ldhd (Probable D-lactate dehydrogenase, mitochondrial) in Danio rerio [F1QXM5]

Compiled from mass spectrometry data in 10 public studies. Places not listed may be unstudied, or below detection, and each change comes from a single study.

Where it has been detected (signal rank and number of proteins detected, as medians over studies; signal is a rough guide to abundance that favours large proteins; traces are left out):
sperm — rank 880 of 4700 (1 study)
brain — rank 380 of 800 (1 study)
retina — rank 540 of 1300 (1 study)
ventricle — rank 1100 of 5000 (1 study)
atrium — rank 1200 of 5300 (1 study)
liver — rank 2200 of 5200 (1 study)
embryo — rank 3000 of 5700 (2 studies, 1200 to 4900)
larval trunk — rank 3500 of 6800 (1 study)
larva — rank 3900 of 6000 (1 study)
PAC2 cells — rank 4300 of 6400 (1 study)